Title: Rattus norvegicus Runx1 (Runt-related transcription factor 1)

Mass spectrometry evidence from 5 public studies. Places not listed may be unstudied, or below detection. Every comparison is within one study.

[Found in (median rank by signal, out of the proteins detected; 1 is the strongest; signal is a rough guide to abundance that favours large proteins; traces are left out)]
  thymus; no. 1200 of 3800 (1 study)
  bone marrow mesenchymal stromal cells; no. 5000 of 7300 (1 study)
  INS-1E cells; no. 6000 of 10000 (1 study)

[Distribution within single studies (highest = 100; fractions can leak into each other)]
  fractions of INS-1E cells: nucleus 100, membranes 54, whole 30, cytoplasm 13

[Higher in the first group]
  3 days of differentiation vs undifferentiated myoblasts — membrane-enriched fraction of rat L6 myoblast cell line differentiated into myotubes — 1.3× (n=3)
  7-day myotubes vs undifferentiated myoblasts — membrane-enriched fraction of rat L6 myoblast cell line differentiated into myotubes — 1.4× (n=3)

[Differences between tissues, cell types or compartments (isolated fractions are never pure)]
  nucleus vs total lysate — Rattus norvegicus INS-1E cells — 3× higher (n=3)

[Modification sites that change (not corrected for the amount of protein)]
  T14 and/or S21 phosphorylation (Q63046): aripiprazole vs untreated — differentiated rat L6 myotubes — 1.6× lower (n=4)